# Helicobacter pylori hcpD Putative beta-lactamase HcpD [Q9ZMS0]

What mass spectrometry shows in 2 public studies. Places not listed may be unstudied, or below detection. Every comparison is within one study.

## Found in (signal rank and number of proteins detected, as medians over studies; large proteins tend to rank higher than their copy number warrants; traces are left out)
- cultured cells: rank 390 of 1100 (2 studies, 310 to 470)

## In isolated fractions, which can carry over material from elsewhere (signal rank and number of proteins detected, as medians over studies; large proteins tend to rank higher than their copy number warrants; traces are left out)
- cultured cells, shaving supernatant: rank 100 of 800 (1 study)

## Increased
- trypsin shaving vs no trypsin, 30 min, PFA-fixed cells, in shaving supernatant of live Helicobacter pylori strain J99 cells: 2x (n=4)